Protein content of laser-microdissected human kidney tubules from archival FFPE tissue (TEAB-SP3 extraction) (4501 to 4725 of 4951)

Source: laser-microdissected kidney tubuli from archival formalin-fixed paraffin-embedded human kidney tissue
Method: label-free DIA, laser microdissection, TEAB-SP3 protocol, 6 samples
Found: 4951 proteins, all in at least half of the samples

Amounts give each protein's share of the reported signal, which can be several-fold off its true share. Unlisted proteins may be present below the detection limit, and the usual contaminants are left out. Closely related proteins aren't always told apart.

Symbol,Accession,Name,Share (ppm),Detected in
RAB11FIP4,Q86YS3,Rab11 family-interacting protein 4,4.3,4/6
TBCE,Q15813,Tubulin-specific chaperone E,4.3,6/6
RASAL2,Q9UJF2,Ras GTPase-activating protein nGAP,4.3,6/6
AP3M1,Q9Y2T2,AP-3 complex subunit mu-1,4.3,6/6
IGFALS,P35858,Insulin-like growth factor-binding protein complex acid labile subunit,4.3,4/6
FAM98C,Q17RN3,Protein FAM98C,4.2,6/6
TM9SF2,Q99805,Transmembrane 9 superfamily member 2,4.2,5/6
EIF1B/EIF1,O60739,Eukaryotic translation initiation factor 1b,4.2,6/6
PRKCI,P41743,Protein kinase C iota type,4.2,6/6
SIPA1,Q96FS4,Signal-induced proliferation-associated protein 1,4.2,5/6
C4BPB,P20851,C4b-binding protein beta chain,4.2,3/6
RAD21,O60216,Double-strand-break repair protein rad21 homolog,4.1,6/6
HECTD4,Q9Y4D8,Probable E3 ubiquitin-protein ligase HECTD4,4.1,4/6
STEAP4,Q687X5,Metalloreductase STEAP4,4.1,3/6
ARHGAP26,Q9UNA1,Rho GTPase-activating protein 26,4.1,6/6
PELP1,Q8IZL8,"Proline-, glutamic acid- and leucine-rich protein 1",4.1,5/6
RNMT,O43148,mRNA cap guanine-N(7) methyltransferase,4.1,5/6
AKAP8,O43823,A-kinase anchor protein 8,4.1,6/6
SCAF4,O95104,SR-related and CTD-associated factor 4,4.1,6/6
BIN3,Q9NQY0,Bridging integrator 3,4.1,5/6
ADGRL2,O95490,Adhesion G protein-coupled receptor L2,4.1,6/6
MSRA,Q9UJ68,Mitochondrial peptide methionine sulfoxide reductase,4.1,4/6
INPP5J,Q15735,"Phosphatidylinositol 4,5-bisphosphate 5-phosphatase A",4.1,4/6
SIGLEC1,Q9BZZ2,Sialoadhesin,4.1,3/6
RABGEF1,Q9UJ41,Rab5 GDP/GTP exchange factor,4.1,4/6
GDE1,Q9NZC3,Glycerophosphodiester phosphodiesterase 1,4,6/6
TIMMDC1,Q9NPL8,"Complex I assembly factor TIMMDC1, mitochondrial",4,4/6
TBL1XR1,Q9BZK7,F-box-like/WD repeat-containing protein TBL1XR1,4,6/6
MXRA8,Q9BRK3,Matrix remodeling-associated protein 8,4,6/6
PPP1R12B,O60237,Protein phosphatase 1 regulatory subunit 12B,4,5/6
IDUA,P35475,Alpha-L-iduronidase,4,6/6
TRIM65,Q6PJ69,E3 ubiquitin-protein ligase TRIM65,4,4/6
CNOT4,O95628,CCR4-NOT transcription complex subunit 4,4,6/6
SRBD1,Q8N5C6,S1 RNA-binding domain-containing protein 1,4,5/6
CLIC5,Q9NZA1,Chloride intracellular channel protein 5,4,6/6
PCDH10,Q9P2E7,Protocadherin-10,4,3/6
TGFBR2,P37173,TGF-beta receptor type-2,4,5/6
TMEM135,Q86UB9,Transmembrane protein 135,4,6/6
KDSR,Q06136,3-ketodihydrosphingosine reductase,4,5/6
SLC44A1,Q8WWI5,Choline transporter-like protein 1,4,5/6
FAT4,Q6V0I7,Protocadherin Fat 4,3.9,4/6
ITGB2,P05107,Integrin beta-2,3.9,4/6
REPS2,Q8NFH8,RalBP1-associated Eps domain-containing protein 2,3.9,6/6
ZDHHC13,Q8IUH4,Palmitoyltransferase ZDHHC13,3.9,5/6
ACYP2,P14621,Acylphosphatase-2,3.9,6/6
BICD2,Q8TD16,Protein bicaudal D homolog 2,3.9,6/6
IFT122,Q9HBG6,Intraflagellar transport protein 122 homolog,3.9,6/6
ANO10,Q9NW15,Anoctamin-10,3.9,5/6
CHI3L1,P36222,Chitinase-3-like protein 1,3.9,3/6
EGF,P01133,Pro-epidermal growth factor,3.9,4/6
MYH4,Q9Y623,Myosin-4,3.9,4/6
RAB3D,O95716,Ras-related protein Rab-3D,3.9,5/6
RPE,Q96AT9,Ribulose-phosphate 3-epimerase,3.9,6/6
S100A14,Q9HCY8,Protein S100-A14,3.9,4/6
FUT11,Q495W5,GDP-fucose protein O-fucosyltransferase 4,3.9,5/6
PPP4R1,Q8TF05,Serine/threonine-protein phosphatase 4 regulatory subunit 1,3.9,6/6
ALKBH5,Q6P6C2,RNA demethylase ALKBH5,3.8,6/6
SORCS2,Q96PQ0,VPS10 domain-containing receptor SorCS2,3.8,3/6
TNPO2,O14787,Transportin-2,3.8,5/6
PRXL2B,Q8TBF2,Prostamide/prostaglandin F synthase,3.8,4/6
AKT2,P31751,RAC-beta serine/threonine-protein kinase,3.8,6/6
NCKIPSD,Q9NZQ3,NCK-interacting protein with SH3 domain,3.8,6/6
AHDC1,Q5TGY3,Transcription factor Gibbin,3.8,5/6
SYDE1,Q6ZW31,Rho GTPase-activating protein SYDE1,3.7,3/6
POLD1,P28340,DNA polymerase delta catalytic subunit,3.7,5/6
CSDC2,Q9Y534,Cold shock domain-containing protein C2,3.7,6/6
RPF1,Q9H9Y2,Ribosome production factor 1,3.7,6/6
MAP2K1,Q02750,Dual specificity mitogen-activated protein kinase kinase 1,3.7,5/6
ITGA8,P53708,Integrin alpha-8,3.7,5/6
DCAF7,P61962,DDB1- and CUL4-associated factor 7,3.7,5/6
DDX50,Q9BQ39,ATP-dependent RNA helicase DDX50,3.6,6/6
SH3D19,Q5HYK7,SH3 domain-containing protein 19,3.6,6/6
ASAP1,Q9ULH1,"Arf-GAP with SH3 domain, ANK repeat and PH domain-containing protein 1",3.6,5/6
GNAI3,P08754,Guanine nucleotide-binding protein G(i) subunit alpha-3,3.6,6/6
GTPBP8,Q8N3Z3,GTP-binding protein 8,3.6,4/6
VRK3,Q8IV63,Serine/threonine-protein kinase VRK3,3.6,6/6
FCHO2,Q0JRZ9,F-BAR domain only protein 2,3.6,6/6
ELP2,Q6IA86,Elongator complex protein 2,3.6,5/6
MFN1,Q8IWA4,Mitofusin-1,3.6,3/6
KANK4,Q5T7N3,KN motif and ankyrin repeat domain-containing protein 4,3.6,6/6
MRPL51,Q4U2R6,Large ribosomal subunit protein mL51,3.6,5/6
NT5C3A,Q9H0P0,Cytosolic 5'-nucleotidase 3A,3.6,6/6
PIGS,Q96S52,GPI-anchor transamidase component PIGS,3.6,6/6
YRDC,Q86U90,Threonylcarbamoyl-AMP synthase,3.6,4/6
LUC7L3,O95232,Luc7-like protein 3,3.5,5/6
ITGB6,P18564,Integrin beta-6,3.5,5/6
DICER1,Q9UPY3,Endoribonuclease Dicer,3.5,4/6
XPOT,O43592,Exportin-T,3.5,5/6
NCOA1,Q15788,Nuclear receptor coactivator 1,3.5,6/6
ISY1,Q9ULR0,Pre-mRNA-splicing factor ISY1 homolog,3.5,6/6
SLC22A7,Q9Y694,Solute carrier family 22 member 7,3.5,5/6
SLC25A35,Q3KQZ1,Solute carrier family 25 member 35,3.5,3/6
CLCC1,Q96S66,Chloride channel CLIC-like protein 1,3.5,5/6
RPAP3,Q9H6T3,RNA polymerase II-associated protein 3,3.5,6/6
NOS1,P29475,Nitric oxide synthase 1,3.5,4/6
H2AX,P16104,Histone H2AX,3.5,5/6
EI24,O14681,Etoposide-induced protein 2.4 homolog,3.5,6/6
SPPL2A,Q8TCT8,Signal peptide peptidase-like 2A,3.4,4/6
OXSR1,O95747,Serine/threonine-protein kinase OSR1,3.4,6/6
IMPDH1,P20839,Inosine-5'-monophosphate dehydrogenase 1,3.4,3/6
YTHDC1,Q96MU7,YTH domain-containing protein 1,3.4,6/6
TRIM41,Q8WV44,E3 ubiquitin-protein ligase TRIM41,3.4,6/6
MTMR1,Q13613,Phosphatidylinositol-3-phosphate phosphatase MTMR1,3.4,6/6
DPYSL4,O14531,Dihydropyrimidinase-related protein 4,3.4,3/6
POLR3C,Q9BUI4,DNA-directed RNA polymerase III subunit RPC3,3.4,3/6
SLPI,P03973,Antileukoproteinase,3.4,3/6
SHOC2,Q9UQ13,Leucine-rich repeat protein SHOC-2,3.4,6/6
PNO1,Q9NRX1,RNA-binding protein PNO1,3.4,6/6
RANBP9,Q96S59,Ran-binding protein 9,3.4,6/6
SNX7,Q9UNH6,Sorting nexin-7,3.4,5/6
TEFM,Q96QE5,"Transcription elongation factor, mitochondrial",3.4,3/6
TCAF2,A6NFQ2,TRPM8 channel-associated factor 2,3.3,3/6
GBP1,P32455,Guanylate-binding protein 1,3.3,5/6
PUM1,Q14671,Pumilio homolog 1,3.3,6/6
ENTR1,Q96C92,Endosome-associated-trafficking regulator 1,3.3,3/6
RBM22,Q9NW64,Pre-mRNA-splicing factor RBM22,3.3,4/6
GBA3,Q9H227,Cytosolic beta-glucosidase,3.3,6/6
ODF2,Q5BJF6,Outer dense fiber protein 2,3.3,4/6
NOL3,O60936,Nucleolar protein 3,3.3,6/6
TMEM106B,Q9NUM4,Transmembrane protein 106B,3.3,4/6
CBX1,P83916,Chromobox protein homolog 1,3.3,5/6
PTRHD1,Q6GMV3,Putative peptidyl-tRNA hydrolase PTRHD1,3.3,6/6
NELFB,Q8WX92,Negative elongation factor B,3.3,4/6
MPI,P34949,Mannose-6-phosphate isomerase,3.3,5/6
SEPTIN6,Q14141,Septin-6,3.3,6/6
ACOX3,O15254,Peroxisomal acyl-coenzyme A oxidase 3,3.3,5/6
ZW10,O43264,Centromere/kinetochore protein zw10 homolog,3.2,6/6
BID,P55957,BH3-interacting domain death agonist,3.2,5/6
PRUNE1,Q86TP1,Exopolyphosphatase PRUNE1,3.2,3/6
PLA2G4D,Q86XP0,Cytosolic phospholipase A2 delta,3.2,4/6
FLAD1,Q8NFF5,FAD synthase,3.2,3/6
RASSF6,Q6ZTQ3,Ras association domain-containing protein 6,3.2,3/6
PRAG1,Q86YV5,Inactive tyrosine-protein kinase PRAG1,3.2,4/6
ECE1,P42892,Endothelin-converting enzyme 1,3.2,5/6
PRR4,Q16378,Proline-rich protein 4,3.2,3/6
PPTC7,Q8NI37,Protein phosphatase PTC7 homolog,3.2,6/6
ITGA7,Q13683,Integrin alpha-7,3.2,4/6
DOCK8,Q8NF50,Dedicator of cytokinesis protein 8,3.2,3/6
UNK,Q9C0B0,RING finger protein unkempt homolog,3.2,4/6
STAM,Q92783,Signal transducing adapter molecule 1,3.2,6/6
UBQLN1,Q9UMX0,Ubiquilin-1,3.2,5/6
B4GAT1,O43505,"Beta-1,4-glucuronyltransferase 1",3.2,6/6
PPP4R3A,Q6IN85,Serine/threonine-protein phosphatase 4 regulatory subunit 3A,3.2,5/6
ANAPC1,Q9H1A4,Anaphase-promoting complex subunit 1,3.2,5/6
GOLGA1,Q92805,Golgin subfamily A member 1,3.2,6/6
DNTTIP2,Q5QJE6,Deoxynucleotidyltransferase terminal-interacting protein 2,3.1,6/6
SP140L,Q9H930,Nuclear body protein SP140-like protein,3.1,5/6
TCF25,Q9BQ70,Ribosome quality control complex subunit TCF25,3.1,6/6
SLC39A5,Q6ZMH5,Zinc transporter ZIP5,3.1,6/6
TAF9,Q16594,Transcription initiation factor TFIID subunit 9,3.1,4/6
CASC3,O15234,Protein CASC3,3.1,6/6
RBPMS2,Q6ZRY4,RNA-binding protein with multiple splicing 2,3.1,5/6
BCAR1,P56945,Breast cancer anti-estrogen resistance protein 1,3,6/6
MOB2,Q70IA6,MOB kinase activator 2,3,3/6
FRY,Q5TBA9,Protein furry homolog,3,3/6
GEMIN5,Q8TEQ6,Gem-associated protein 5,3,6/6
ORMDL3/ORMDL1,Q8N138,ORM1-like protein 3,3,6/6
CPT1B,Q92523,"Carnitine O-palmitoyltransferase 1, muscle isoform",3,3/6
BOP1,Q14137,Ribosome biogenesis protein BOP1,3,5/6
ULK3,Q6PHR2,Serine/threonine-protein kinase ULK3,3,6/6
CALCOCO1,Q9P1Z2,Calcium-binding and coiled-coil domain-containing protein 1,3,6/6
UNG,P13051,Uracil-DNA glycosylase,3,6/6
GULP1,Q9UBP9,PTB domain-containing engulfment adapter protein 1,3,6/6
EDC3,Q96F86,Enhancer of mRNA-decapping protein 3,3,6/6
HACE1,Q8IYU2,E3 ubiquitin-protein ligase HACE1,3,5/6
FUCA2,Q9BTY2,Plasma alpha-L-fucosidase,2.9,3/6
ITGAM,P11215,Integrin alpha-M,2.9,4/6
THOC6,Q86W42,THO complex subunit 6,2.9,6/6
IRAG2,Q12912,"Inositol 1,4,5-triphosphate receptor associated 2",2.9,4/6
NUDCD3,Q8IVD9,NudC domain-containing protein 3,2.9,5/6
VCAM1,P19320,Vascular cell adhesion protein 1,2.9,4/6
GIMAP8,Q8ND71,GTPase IMAP family member 8,2.9,5/6
PANK2,Q9BZ23,"Pantothenate kinase 2, mitochondrial",2.9,4/6
UBXN7,O94888,UBX domain-containing protein 7,2.9,3/6
ATG5,Q9H1Y0,Autophagy protein 5,2.9,6/6
SLC4A1AP,Q9BWU0,Kanadaptin,2.9,6/6
MRPL33,O75394,Large ribosomal subunit protein bL33m,2.9,6/6
PVR,P15151,Poliovirus receptor,2.9,5/6
NME1,P15531,Nucleoside diphosphate kinase A,2.9,4/6
GCAT,O75600,"2-amino-3-ketobutyrate coenzyme A ligase, mitochondrial",2.8,4/6
LDLRAP1,Q5SW96,Low density lipoprotein receptor adapter protein 1,2.8,4/6
HS2ST1,Q7LGA3,Heparan sulfate 2-O-sulfotransferase 1,2.8,3/6
RPL37,P61927,Large ribosomal subunit protein eL37,2.8,4/6
RAB4B,P61018,Ras-related protein Rab-4B,2.8,5/6
BTF3,P20290,Transcription factor BTF3,2.8,5/6
FAM91A1,Q658Y4,Protein FAM91A1,2.8,5/6
SERPINE2,P07093,Glia-derived nexin,2.8,5/6
CMTM8,Q8IZV2,CKLF-like MARVEL transmembrane domain-containing protein 8,2.8,3/6
AMOTL2,Q9Y2J4,Angiomotin-like protein 2,2.8,3/6
DDR1,Q08345,Epithelial discoidin domain-containing receptor 1,2.8,5/6
VPS18,Q9P253,Vacuolar protein sorting-associated protein 18 homolog,2.8,5/6
TCP11L1,Q9NUJ3,T-complex protein 11-like protein 1,2.7,5/6
SCEL,O95171,Sciellin,2.7,3/6
PPAT,Q06203,Amidophosphoribosyltransferase,2.7,5/6
SBNO1,A3KN83,Protein strawberry notch homolog 1,2.7,4/6
LGALS2,P05162,Galectin-2,2.7,5/6
SETD1A,O15047,Histone-lysine N-methyltransferase SETD1A,2.7,4/6
SPECC1,Q5M775,Cytospin-B,2.7,4/6
INTS6,Q9UL03,Integrator complex subunit 6,2.7,5/6
MPZL1,O95297,Myelin protein zero-like protein 1,2.7,5/6
MROH1,Q8NDA8,Maestro heat-like repeat-containing protein family member 1,2.7,5/6
PBRM1,Q86U86,Protein polybromo-1,2.7,4/6
FAM98A,Q8NCA5,Protein FAM98A,2.7,6/6
MBD2,Q9UBB5,Methyl-CpG-binding domain protein 2,2.7,3/6
SMPD4,Q9NXE4,Sphingomyelin phosphodiesterase 4,2.7,4/6
ATPAF2,Q8N5M1,ATP synthase mitochondrial F1 complex assembly factor 2,2.7,5/6
FAM171A1,Q5VUB5,Protein FAM171A1,2.7,4/6
CFHR5,Q9BXR6,Complement factor H-related protein 5,2.6,3/6
EPN2,O95208,Epsin-2,2.6,5/6
MAP3K5,Q99683,Mitogen-activated protein kinase kinase kinase 5,2.6,3/6
SOS1,Q07889,Son of sevenless homolog 1,2.6,5/6
FBLN2,P98095,Fibulin-2,2.6,3/6
FUOM,A2VDF0,Fucose mutarotase,2.6,6/6
MEAF6,Q9HAF1,Chromatin modification-related protein MEAF6,2.6,6/6
PRPF39,Q86UA1,Pre-mRNA-processing factor 39,2.5,6/6
DOCK8-AS1,Q5T8R8,Uncharacterized protein DOCK8-AS1,2.5,4/6
CBFB,Q13951,Core-binding factor subunit beta,2.5,4/6
UVRAG,Q9P2Y5,UV radiation resistance-associated gene protein,2.5,3/6
MTG1,Q9BT17,Mitochondrial ribosome-associated GTPase 1,2.5,3/6
AP5Z1,O43299,AP-5 complex subunit zeta-1,2.4,5/6
GCA,P28676,Grancalcin,2.4,5/6
PLOD2,O00469,"Procollagen-lysine,2-oxoglutarate 5-dioxygenase 2",2.4,3/6
NCBP1,Q09161,Nuclear cap-binding protein subunit 1,2.4,4/6
UBL7,Q96S82,Ubiquitin-like protein 7,2.4,5/6
HPF1,Q9NWY4,Histone PARylation factor 1,2.4,6/6